**Escherichia coli Serine transporter SdaC (sdaC) [P0AAD6]**

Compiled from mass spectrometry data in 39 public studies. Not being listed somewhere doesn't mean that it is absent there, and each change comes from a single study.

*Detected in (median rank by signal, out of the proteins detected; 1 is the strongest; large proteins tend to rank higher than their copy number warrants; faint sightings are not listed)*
  cultured cells  #430 of 1900 (29 studies, middle half 350 to 670)
  cultured cells (Escherichia coli with Escherichia virus T7)  #900 of 2700 (1 study)

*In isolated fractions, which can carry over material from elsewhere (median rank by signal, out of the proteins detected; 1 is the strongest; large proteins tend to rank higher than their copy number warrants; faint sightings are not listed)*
  cultured cells, membrane vesicles, gradient fraction 4  #43 of 2000 (1 study)
  cultured cells, membrane vesicles, gradient fraction 3  #47 of 1600 (1 study)
  cultured cells, membrane vesicles, gradient fraction 5  #52 of 2000 (1 study)
  cultured cells, membrane vesicles, gradient fraction 6  #65 of 2000 (1 study)
  cultured cells, membrane vesicles, gradient fraction 2  #50 of 760 (1 study)
  cultured cells, membranes  #95 of 2000 (1 study)
  cultured cells, membrane vesicles, gradient fraction 7  #96 of 2000 (1 study)
  cultured cells, membrane vesicles, gradient fraction 11  #130 of 1900 (1 study)
  cultured cells, inclusion bodies  #110 of 1100 (1 study)
  cultured cells, 50S ribosomal particles  #100 of 860 (1 study)
  cultured cells, membrane vesicles, gradient fraction 8  #170 of 2000 (1 study)
  cultured cells, membrane vesicles  #160 of 1500 (1 study)
  cultured cells, 30S ribosomal particles  #140 of 1000 (1 study)
  cultured cells, outer membrane  #110 of 400 (1 study)
  cultured cells, 40S particles  #180 of 1000 (1 study)
  cultured cells, insoluble fraction  #350 of 1900 (1 study)

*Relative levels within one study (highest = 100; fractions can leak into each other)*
  fractions of cultured cells: membrane vesicles, gradient fraction 4 100, membrane vesicles, gradient fraction 3 90, membrane vesicles, gradient fraction 5 75, membrane vesicles, gradient fraction 2 66, down to membrane vesicles 33
  fractions of cultured cells: Tris/SDS-soluble fraction 100, Tris/Triton X-100-soluble fraction 49

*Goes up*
  Escherichia coli MG1655 cells grown in LB | dnaKJ deletion vs wild type | 1.6× (n=2)
  Escherichia coli K-12 cells | editing-deficient IleRS vs wild-type IleRS, both with clpB deletion and valine added | 4.8× (n=4)
  Escherichia coli K-12 cells | editing-deficient IleRS vs wild-type IleRS, both with clpB deletion and norvaline added | 3.7× (n=4)
  Escherichia coli K-12 cells | valine added vs no addition, editing-deficient IleRS with clpB deletion | 2.7× (n=4)
  Escherichia coli K-12 cells | norvaline added vs no addition, editing-deficient IleRS with clpB deletion | 8.5× (n=4); this study has 2 more such comparisons
  Escherichia coli K-12 cells growing in LB | 90 min outgrowth vs stationary phase (0 min) | 7.1× (n=2)
  Escherichia coli ATCC 25922 grown to early stationary phase in Mueller-Hinton broth | nitroxoline-resistant mutant M7 vs wild type | 1.7× (n=4)
  Escherichia coli ATCC 25922 grown to early stationary phase in Mueller-Hinton broth | nitroxoline-resistant mutant M10 vs wild type | 1.9× (n=4)
  Escherichia coli K-12 MG1655 cultures | lon E240K suppressor vs rnpA49 parent, both at 30 C | 1.5× (n=2)
  Escherichia coli K-12 MG1655 cultures | 5x rnpA49 amplification vs rnpA49 parent, both at 30 C | 1.3× (n=2)
  Escherichia coli BW25113 cells grown anaerobically in LB with nitrate | tusA deletion vs wild type | 1.7× (n=3)
  Escherichia coli BW25113 cells grown anaerobically in LB with nitrate | mnmA deletion vs wild type | 1.8× (n=3)
  Escherichia coli ATCC 25922 cells grown in LB to early stationary phase | corramycin (0.125x MIC) vs DMSO | 1.9× (n=4)
  Escherichia coli BW25113 cells grown in Mueller Hinton broth, stationary phase | ybjP deletion vs wild type, stationary phase | 1.6× (n=3)

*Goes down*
  uropathogenic Escherichia coli CFT073 cells grown in MOPS glucose minimal medium | fur deletion vs wild type, anaerobic growth | 2.9× (n=3)
  Escherichia coli K-12 cultures grown in LB | carbon starvation (4 h in M9 salts without carbon) vs exponential growth in LB | 1.8× (n=2)
  40S particles from sucrose gradients of Escherichia coli K-12 cells vs 50S ribosomal particles from sucrose gradients of Escherichia coli K-12 cells | 40S particles vs 50S particles, both in rneΔMTS strain | 2.1× (n=4)
  OOPS interphase (protein-RNA adducts) from UV-cross-linked Escherichia coli K-12 DH5α cells grown in M9LB medium | early stationary phase vs exponential phase | 3.2× (n=3)
  Escherichia coli ATCC 25922 grown to early stationary phase in Mueller-Hinton broth | nitroxoline-resistant mutant M1 vs wild type | 1.7× (n=4)
  Escherichia coli BW25113 cells grown in M9 minimal medium | argR deletion vs wild type, both in glucose plus casamino acids | 1.9× (n=3)
  Escherichia coli BW25113 cells grown in Mueller Hinton broth, exponential phase | tolC ybjP double deletion vs wild type, exponential phase | 2.5× (n=3)
  Escherichia coli BW25113 cells grown in Mueller Hinton broth, stationary phase | tolC ybjP double deletion vs wild type, stationary phase | 1.7× (n=3)

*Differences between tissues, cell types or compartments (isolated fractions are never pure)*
  Escherichia coli K-12 MG1655 cells grown in LB to early stationary phase | Tris/Triton X-100-soluble fraction vs Tris-soluble fraction | quantified only in Triton-soluble (n=3)
  Escherichia coli K-12 MG1655 cells grown in LB to early stationary phase | Tris/SDS-soluble fraction vs Tris-soluble fraction | quantified only in SDS-soluble (n=3)